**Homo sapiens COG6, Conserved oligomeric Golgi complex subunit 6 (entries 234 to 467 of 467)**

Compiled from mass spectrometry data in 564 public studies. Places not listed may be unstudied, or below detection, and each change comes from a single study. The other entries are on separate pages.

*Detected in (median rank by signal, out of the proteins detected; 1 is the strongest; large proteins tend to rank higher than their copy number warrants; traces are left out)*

  iPSC-derived neuronal cells	no. 3700 of 7600 (1 study)
  iPSC-derived macrophages	no. 4100 of 9100 (1 study)
  U-87 MG cells	no. 3800 of 7900 (2 studies, 3600 to 4000)
  HFFF2 cells	no. 3500 of 6700 (1 study)
  aortic endothelial cells	no. 4000 of 8600 (1 study)
  TEX cells	no. 3500 of 6800 (1 study)
  HMy2.C1R cells	no. 3800 of 7700 (1 study)
  kidney	no. 3400 of 6400 (1 study)
  LM2 cells	no. 3700 of 7400 (1 study)
  neural progenitor cells	no. 3700 of 7300 (3 studies, 3600 to 4900)
  interventricular septum	no. 3200 of 5400 (1 study)
  VCaP cells	no. 3600 of 7100 (1 study)
  A375 cells	no. 3400 of 6200 (10 studies, middle half 2900 to 3800)
  cultured adipocytes	no. 3400 of 6000 (1 study)
  HT-1080 cells	no. 3900 of 8200 (3 studies, 3400 to 4100)
  AsPC-1 cells	no. 3600 of 6700 (1 study)
  blood outgrowth endothelial cells	no. 4000 of 8300 (1 study)
  hESC-derived organoids	no. 3700 of 7200 (1 study)
  embryonic stem cells	no. 3700 of 7200 (5 studies, 3000 to 4400)
  pancreatic stroma	no. 3200 of 5300 (1 study)
  germinal vesicle oocytes	no. 3400 of 6000 (1 study)
  colorectal adenoma	no. 3200 of 5200 (2 studies, 3100 to 3200)
  HaCaT cells (Homo sapiens with Human alphaherpesvirus 1)	no. 3300 of 5800 (1 study)
  brain endothelial cells	no. 4000 of 8500 (1 study)
  KM12L4a cells	no. 3300 of 5600 (1 study)
  tumor	no. 3500 of 6200 (1 study)
  D283 Med cells	no. 4300 of 9600 (1 study)
  MCF10A cells	no. 3700 of 7200 (5 studies, 1100 to 4000)
  ML-2 cells	no. 3400 of 5800 (1 study)
  MIA PaCa-2 cells	no. 3700 of 7000 (3 studies, 3200 to 4000)
  KBM-7 cells	no. 3900 of 7500 (1 study)
  colon mucosa	no. 2900 of 4200 (1 study)
  monocyte-derived macrophages	no. 3400 of 5800 (3 studies, 3100 to 3500)
  SKOV3-IP1 cells	no. 3500 of 6300 (1 study)
  ovarian carcinoma	no. 3000 of 4400 (1 study)
  HEK293T cells (Homo sapiens with Severe acute respiratory syndrome coronavirus 2)	no. 3200 of 5200 (1 study)
  iPSC-derived astrocytes	no. 3700 of 6900 (3 studies, 3300 to 3800)
  LP-1 cells	no. 4000 of 8100 (1 study)
  pericytes (Homo sapiens with Human immunodeficiency virus 1 with Severe acute respiratory syndrome coronavirus 2)	no. 3600 of 6500 (1 study)
  skin tumor	no. 3600 of 6500 (1 study)
  NCI-H929 cells	no. 4100 of 8500 (1 study)
  HEK293 cells	no. 3800 of 7100 (26 studies, middle half 3300 to 4300)
  pericytes (Homo sapiens with Severe acute respiratory syndrome coronavirus 2)	no. 3600 of 6500 (1 study)
  double-positive cells	no. 3400 of 5800 (1 study)
  A549 cells (Homo sapiens with Influenza A virus)	no. 4100 of 8600 (3 studies, 3100 to 4700)
  DU145 cells	no. 3500 of 6200 (2 studies, 3500 to 3600)
  SW480 cells	no. 3700 of 6900 (7 studies, 1500 to 4600)
  cortical organoids	no. 3300 of 5400 (2 studies, 3300 to 3400)
  jejunal mucosa	no. 3600 of 6400 (1 study)
  PC-3 cells	no. 3900 of 7500 (5 studies, 2600 to 4900)
  Caco-2 cells	no. 3700 of 6800 (3 studies, 2600 to 4200)
  OECM-1 cells	no. 3700 of 6700 (1 study)
  Calu-3 cells (Homo sapiens with Severe acute respiratory syndrome coronavirus 2)	no. 3900 of 7400 (3 studies, 3000 to 4200)
  jejunal enteroids	no. 3700 of 6700 (1 study)
  MDA-MB-231 cells	no. 3600 of 6400 (13 studies, middle half 2500 to 3900)
  brain microvascular endothelial cells	no. 3300 of 5300 (3 studies, 1800 to 3500)
  cardiac endothelial cells	no. 4200 of 8400 (1 study)
  OPM-2 cells	no. 4100 of 8100 (1 study)
  glioblastoma cells	no. 3900 of 7200 (3 studies, 2900 to 4000)
  K029A cells	no. 3700 of 6600 (1 study)
  H4 cells	no. 3300 of 5100 (1 study)
  HCT-15 cells	no. 3300 of 5400 (1 study)
  MV4-11 cells	no. 3800 of 7000 (4 studies, 3100 to 4400)
  PL-21 cells	no. 3500 of 5700 (1 study)
  neurons	no. 3500 of 5800 (1 study)
  kidney cortex	no. 3600 of 6200 (1 study)
  EBC-1 cells	no. 3900 of 7100 (1 study)
  dermal fibroblasts	no. 3500 of 5700 (4 studies, 2300 to 4000)
  SW1990 cells	no. 3900 of 7000 (1 study)
  LM3 cells	no. 3400 of 5300 (1 study)
  A549-ACE2 cells (Homo sapiens with Severe acute respiratory syndrome-related coronavirus)	no. 3200 of 4800 (1 study)
  iPSC-derived retinal pigment epithelium	no. 4000 of 7600 (1 study)
  SUM159PT cells	no. 3600 of 6000 (4 studies, 3000 to 4600)
  cancer cell lines	no. 3900 of 6900 (2 studies, 3800 to 3900)
  UT-7 cells	no. 3500 of 5900 (1 study)
  1BR3-hTERT cells	no. 4000 of 7400 (1 study)
  induced pluripotent stem cells	no. 4100 of 7800 (11 studies, middle half 3300 to 4200)
  iPSC-derived cardiomyocytes	no. 4400 of 8800 (2 studies, 3100 to 5600)
  CD4+CCR6+ T cells	no. 3300 of 5000 (1 study)
  A549-ACE2 cells (Homo sapiens with Severe acute respiratory syndrome coronavirus 2)	no. 3200 of 4800 (1 study)
  PLB-985 cells	no. 3600 of 5900 (1 study)
  1321N1 cells	no. 4900 of 11000 (1 study)
  A549 cells (Homo sapiens with Human adenovirus C serotype 5)	no. 3500 of 5600 (1 study)
  2-cell embryo	no. 3700 of 6100 (1 study)
  skin organoid epidermis	no. 3900 of 7100 (1 study)
  Calu-3 cells	no. 4100 of 7400 (2 studies, 4000 to 4100)
  peripheral blood mononuclear cells	no. 3700 of 6100 (4 studies, 3400 to 4400)
  brain organoids (Homo sapiens with Oropouche virus)	no. 3400 of 5200 (1 study)
  bronchial epithelial cells	no. 3500 of 5500 (1 study)
  gastric cancer cell lines	no. 4100 of 7500 (1 study)
  LGG275 astrocytoma cells	no. 3500 of 5300 (1 study)
  white matter	no. 4000 of 6900 (1 study)
  skin	no. 3300 of 4700 (1 study)
  Capan-2 cells	no. 3400 of 4900 (1 study)
  RS4;11 cells	no. 3700 of 5800 (1 study)
  bronchial epithelial cells (Homo sapiens with Severe acute respiratory syndrome coronavirus 2)	no. 3500 of 5400 (1 study)
  glioma stem cells	no. 4400 of 8500 (2 studies, 4200 to 4700)
  prostate cancer cells	no. 4400 of 8400 (2 studies, 4000 to 4800)
  aortic smooth muscle cells	no. 3500 of 5300 (1 study)
  bronchial epithelial cells (Homo sapiens with Severe acute respiratory syndrome-related coronavirus)	no. 3600 of 5400 (1 study)
  HAP1 cells	no. 4100 of 7200 (7 studies, 3400 to 4700)
  A375R cells	no. 3700 of 5600 (1 study)
  endothelial colony forming cells	no. 4400 of 8300 (1 study)
  THP-1 macrophages	no. 3600 of 5600 (3 studies, 1300 to 4800)
  MM.1S cells	no. 4100 of 7000 (3 studies, 3300 to 4300)
  SK-BR-3 cells	no. 3700 of 5700 (2 studies, 3400 to 4000)
  retinal pigment epithelium	no. 4100 of 7100 (1 study)
  lung endothelial cells	no. 4500 of 8500 (1 study)
  KG-1 cells	no. 3800 of 6000 (1 study)
  iPSC-derived myoblasts	no. 3700 of 5700 (1 study)
  microglia	no. 4200 of 7200 (1 study)
  THP-1 cells	no. 3900 of 6100 (3 studies, 3800 to 4300)
  AGS cells	no. 3600 of 5300 (3 studies, 3400 to 4000)
  hTERT RPE-1 cells	no. 4400 of 7800 (2 studies, 4300 to 4500)
  A549-hACE2 cells	no. 4100 of 6700 (1 study)
  A549-hACE2 cells (Homo sapiens with Severe acute respiratory syndrome coronavirus 2)	no. 4100 of 6700 (1 study)
  iPSC-derived midbrain progenitor cells	no. 4100 of 6700 (1 study)
  OCI-AML2 cells	no. 3900 of 6100 (1 study)
  kidney endothelial cells	no. 4600 of 8500 (1 study)
  trophectoderm-like cells	no. 4700 of 8600 (1 study)
  vertebra	no. 3800 of 5700 (1 study)
  U-937 cells	no. 4000 of 6400 (3 studies, 3100 to 4400)
  breast	no. 4100 of 6600 (2 studies, 3500 to 4700)
  Flp-In T-REx 293 cells	no. 4600 of 8300 (1 study)
  left ventricle	no. 4100 of 6700 (2 studies, 4100 to 4200)
  iPSC-derived microglia	no. 4100 of 6500 (1 study)
  EOL-1 cells	no. 3900 of 5900 (1 study)
  CD4+ T cells	no. 4500 of 7700 (2 studies, 4400 to 4700)
  DKFZ-BT66 cells	no. 3900 of 5700 (1 study)
  SIG-M5 cells	no. 4000 of 5800 (1 study)
  H460 cells	no. 4200 of 6500 (1 study)
  N/TERT-1 keratinocytes	no. 4300 of 6900 (1 study)
  SW620 cells	no. 4300 of 6800 (3 studies, 4100 to 4600)
  mammary xenograft tumor (Homo sapiens with Mus musculus)	no. 4700 of 8300 (1 study)
  SKM-1 cells	no. 4000 of 6000 (1 study)
  Mono-Mac-6 cells	no. 4000 of 6000 (1 study)
  NCI-H660 cells	no. 5100 of 9500 (1 study)
  MEG-01 cells	no. 4500 of 7300 (2 studies, 4400 to 4500)
  BE(2)-C cells	no. 4500 of 7400 (1 study)
  OCI-AML5 cells	no. 4000 of 5900 (1 study)
  VL-17A cells	no. 4100 of 6100 (1 study)
  LS174T cells	no. 4100 of 6000 (1 study)
  NB4 cells	no. 4100 of 6000 (1 study)
  EGI-1 cells	no. 4100 of 5800 (1 study)
  synovial fibroblasts	no. 4100 of 6000 (1 study)
  AC16 cells	no. 4300 of 6500 (2 studies)
  CD34+ hematopoietic stem/progenitor cells	no. 4500 of 7000 (1 study)
  RCC4 cells	no. 4300 of 6300 (1 study)
  LPS141 cells	no. 4500 of 6600 (1 study)
  THP-1 macrophages (Homo sapiens with Vaccinia virus)	no. 4700 of 7200 (1 study)
  PANC-1 cells	no. 4900 of 7800 (3 studies, 4500 to 5500)
  HMC3 cells	no. 5000 of 8200 (1 study)
  MD55A3 cells	no. 4900 of 7700 (1 study)
  SK-MEL-2 cells	no. 4600 of 6600 (1 study)
  A2780 cells	no. 4900 of 7600 (2 studies, 4500 to 5400)
  OV231 cells	no. 4900 of 7200 (1 study)
  leukemic stem/progenitor cells	no. 5100 of 7800 (1 study)
  neural stem cells	no. 5400 of 8400 (2 studies, 4600 to 6200)
  mobilized peripheral blood CD34+ cells	no. 5400 of 8300 (1 study)
  SEM cells	no. 5400 of 8100 (1 study)

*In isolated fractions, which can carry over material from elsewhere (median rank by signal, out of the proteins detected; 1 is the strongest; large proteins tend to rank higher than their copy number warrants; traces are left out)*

  SHEP21N cells, membranes	no. 670 of 3200 (1 study)
  fibroblasts, cytosol (Homo sapiens with Murine respirovirus)	no. 960 of 5900 (1 study)
  IMR-90 cells, insoluble fraction	no. 1200 of 7300 (1 study)
  fibroblasts, organelles (Homo sapiens with Murine respirovirus)	no. 1600 of 6700 (1 study)
  fibroblasts, cytosol	no. 1800 of 6100 (1 study)

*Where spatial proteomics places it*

  cytosol (UniProt gives Golgi)	U2OS cells, NCI-H1568 cells, A549 cells
  cytosol, including cytoskeleton (UniProt gives Golgi)	HCC827 cells, NCI-H322 cells

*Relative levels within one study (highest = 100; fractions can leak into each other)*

  HCC1419 cells 100, MCF7 cells 83, T47D cells 72, HCC38 cells 69, down to SUM149PT cells 50
  HL-60 cells 100, MOLM-13 cells 87, ML-2 cells 85, PL-21 cells 73, down to OCI-AML3 cells 22
  SNU-387 cells 100, PLC/PRF/5 cells 76, HepG2 cells 72, SNU-182 cells 66, down to HuH-6 cells 29
  MCF7 cells 100, A431 cells 61, NCI-H2030 cells 58, Jurkat cells 56, down to NCI-H1975 cells 37
  SNU-387 cells 100, PLC/PRF/5 cells 77, HepG2 cells 72, SNU-182 cells 66, down to Huh-6 cells 29
  MOLM-16 cells 100, NOMO-1 cells 50, K562 cells 48
  fractions of MDA-MB-231 cells: small extracellular vesicles 100, blebbisomes 23, motile vesicles 18

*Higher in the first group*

  EBV infection (2 days) vs uninfected [primary B cells isolated from human peripheral blood and cultured]: 1.4x (n=3)
  EBV infection (4 days) vs uninfected [primary B cells isolated from human peripheral blood and cultured]: 1.6x (n=3)
  EBV infection (7 days) vs uninfected [primary B cells isolated from human peripheral blood and cultured]: 1.6x (n=3)
  EBV infection (14 days) vs uninfected [primary B cells isolated from human peripheral blood and cultured]: 1.5x (n=3)
  EBV infection (28 days) vs uninfected [primary B cells isolated from human peripheral blood and cultured]: 1.5x (n=3)
  triple-negative breast tumor vs matched adjacent non-tumor tissue [surgically resected breast tissue from patients with triple-negative breast cancer]: 1.6x (n=9)
  doxycycline-induced EWSR1-FLI1 knockdown vs untreated [human CHLA-10 Ewing sarcoma cells with doxycycline-inducible EWSR1-FLI1 shRNA]: 1.9x (n=3)
  Sendai virus infection vs uninfected [subcellular fractions of human fibroblast cells]: 1.9x (n=3)
  MVA infection with cytosine arabinoside (18 h) vs mock-infected [human HFFF-TERT telomerase-immortalised foreskin fibroblasts]: 1.6x (n=2)
  ionizing radiation-induced senescence vs proliferating cells [human hTERT RPE-1 retinal pigment epithelial cells]: 1.7x (n=4)
  induced hepatocytes vs iPSCs, both control [induced hepatocytes differentiated from human iPSCs in culture vs human induced pluripotent stem cells]: 1.7x (n=5)
  day 8 vs day 0 of neuronal differentiation [H9 human embryonic stem cells differentiating into induced neurons by NGN2 induction]: 1.3x (n=2)
  ATG12 knockout vs wild type [day-12 induced neurons derived from human H9 embryonic stem cells]: 1.4x (n=3)
  ATG12 knockout vs wild type [human H9 embryonic stem cell-derived induced neurons at day 20 of differentiation]: 1.4x (n=4)
  day 17 of differentiation vs day 0 [human induced pluripotent stem cells differentiated into keratinocytes in culture]: 1.7x (n=5)
  HSV-1 (MOI 1, 5 days) vs mock infection [human iPSC-derived (KOLF2.1J) neurons differentiated for 21 days]: 1.5x (n=3)
  day 11 of differentiation vs day 0 iPSCs [human Ff-I01 iPSCs differentiated into hepatocyte-like cells in 2D culture]: 1.3x (n=3)
  day 13 of differentiation vs day 0 iPSCs [human Ff-I01 iPSCs differentiated into hepatocyte-like cells in 2D culture]: 1.9x (n=3)
  day 17 of differentiation vs day 0 iPSCs [human Ff-I01 iPSCs differentiated into hepatocyte-like cells in 2D culture]: 2.4x (n=2)
  day 21 of differentiation vs day 0 iPSCs [human Ff-I01 iPSCs differentiated into hepatocyte-like cells in 2D culture]: 1.9x (n=3)
  hepatocellular carcinoma tumor vs adjacent non-tumor tissue [liver tissue from patients with hepatocellular carcinoma]: 2.6x (n=124)
  lymphocyte-rich hepatocellular carcinoma vs adjacent normal tissue [formalin-fixed paraffin-embedded liver tissue from patients with hepatocellular carcinoma]: 2.8x (n=13)
  LNCaP prostate cancer cells vs benign RWPE-1 cells, both in MEM [human LNCaP prostate cancer cells vs human RWPE-1 benign prostate epithelial cells]: 1.5x (n=3)
  10 nM R1881 vs ethanol vehicle [human LNCaP cells grown in charcoal-stripped serum medium]: 1.6x (n=3)
  TGF-β1 (10 days) vs untreated [human MCF10A cells]: 1.7x (n=2)
  co-culture with neural progenitor cells vs spheroids alone [human MCF-7 breast cancer cells FACS-sorted from 3D spheroids]: 1.5x (n=4)
  M1 polarization (LPS + IFN-gamma) vs M2 polarization (IL-4 + IL-13) [in vitro polarized macrophages derived from blood monocytes of healthy donors]: 2.6x (n=3)
  day 59 duct-like organoids vs day 13 pancreatic progenitors [pancreatic cells differentiated in vitro from human embryonic stem cell line HUES8]: 1.5x (n=3)
  5 uM brequinar (24 h) vs DMSO [human PaTu-8902 pancreatic cancer cells]: 1.3x (n=3)
  10 µM TBBPA vs DMSO (8 days) [in vitro differentiated human SGBS adipocytes]: 1.6x (n=4)
  MVA infection (12 h) vs mock-infected (12 h) [PMA-differentiated human THP-1 macrophages]: 1.7x (n=2)
  MVA infection with cytosine arabinoside (12 h) vs mock-infected (12 h) [PMA-differentiated human THP-1 macrophages]: 1.7x (n=2)
  heat-inactivated MVA (12 h) vs mock-infected (12 h) [PMA-differentiated human THP-1 macrophages]: 2.6x (n=2)

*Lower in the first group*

  invasive carcinoma vs FOXJ1-negative epithelium [laser-microdissected epithelial cells from human fallopian tube lesions and high-grade serous carcinoma]: 1.6x (n=6)
  hypoxia (1% O2, 1 week) vs normoxia (21% O2) [human HEK293 wild-type cells]: 1.7x (n=3)
  iPSC 201B7 vs parental dermal fibroblasts [human induced pluripotent stem cells 201B7 vs human dermal fibroblasts HDF1388 in culture]: 1.9x (n=3)
  chronic BRAF-inhibitor resistant vs parental, both DMSO-treated [human K029A melanoma cells]: 1.4x (n=3)
  MYLIP knockdown vs non-targeting control [lysosomes isolated by Lyso-IP from human K562 CRISPRi cells (total lysosomal extract)]: 1.4x (n=3)
  MZ1-resistant vs parental [human SUM159 breast cancer cells]: 2.5x (n=4)
  temozolomide for 6 days vs untreated [human U251 glioblastoma cells under continuous temozolomide treatment]: 1.6x (n=5)

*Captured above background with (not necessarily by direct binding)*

  p62 pull-down vs IgG control, untreated cells [anti-p62 immunoprecipitates from human A549 cells vs IgG control immunoprecipitates from human A549 cells]: quantified only in p62 IP untreated (n=4)
  APEX2-ILK induced vs not induced [streptavidin pull-downs of BN2-labeled proteins from human cells with doxycycline-inducible APEX2-ILK]: 3.4x (n=3)
  E273T envelope pull-down vs control pull-down [anti-FLAG pull-downs from human HaCaT keratinocytes expressing FLAG-tagged dengue virus envelope protein]: 5.8x (n=3)
  wild-type Sec61b pull-down vs control pull-down [Sec61b pull-downs from human HEK293 cells]: quantified only in Sec61b WT (n=2)
  wild-type Sec61b pull-down with ER stress-inducing drug vs control pull-down [Sec61b pull-downs from human HEK293 cells]: quantified only in Sec61b WT + drug (n=2)
  GFP-TSPN6 pull-down vs GFP alone [anti-GFP pull-downs from human MCF-7 cells overexpressing GFP-tagged proteins vs anti-GFP pull-downs from human MCF-7 cells overexpressing GFP]: 3.1x (n=4)
  Flag-UBL3 pull-down vs Flag-UBL3 C113/114A mutant pull-down [anti-FLAG pull-downs from human MDA-MB-231 cells]: quantified only in Flag-UBL3 (n=3)
  MFN2 pull-down vs IgG control pull-down, in wild-type cells [anti-MFN2 immunoprecipitations from human MShef11 embryonic stem cells vs anti-IgG control immunoprecipitations from human MShef11 embryonic stem cells]: 2.3x (n=3)
  Rab3b-APEX2 pull-down vs NES-APEX2 pull-down [streptavidin pull-downs of biotinylated proteins from human umbilical vein endothelial cells (HUVEC)]: 2.6x (n=3)

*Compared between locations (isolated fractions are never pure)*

  fibroblasts vs iPSCs [Homo sapiens]: 1.5x higher (n=3)
  foreskin fibroblasts vs H9 embryonic stem cells [Homo sapiens]: 1.6x higher (n=3)
  foreskin fibroblasts vs HS980 embryonic stem cells [Homo sapiens]: 1.3x higher (n=3)
  microsomes vs cell lysate [human HEK293T cells expressing cleavable epitope-tagged REEP5]: 1.3x lower (n=3)
  hepatic stellate cells vs hepatocytes [Homo sapiens]: 2.6x higher (n=3)
  HepG2 cells vs PH5CH hepatocytes [Homo sapiens]: 1.6x higher (n=3)
  HT-29 cells vs iPSCs [Homo sapiens]: 1.6x higher (n=3)
  MoVes vs small EVs [extracellular vesicles from human MDA-MB-231 breast cancer cells]: 5.4x lower (n=3)
  nucleus vs cytosol [human neural stem cells]: 4.3x lower (n=4)
  fibroblast-like synoviocytes vs mesenchymal stromal cells [Homo sapiens]: 2.7x lower (n=5)

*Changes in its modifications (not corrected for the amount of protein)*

  S83 phosphorylation (Q9Y2V7): 10% serum (10 min) vs untreated [human cardiac myocytes (HCM) in culture]: 2.4x lower (n=4)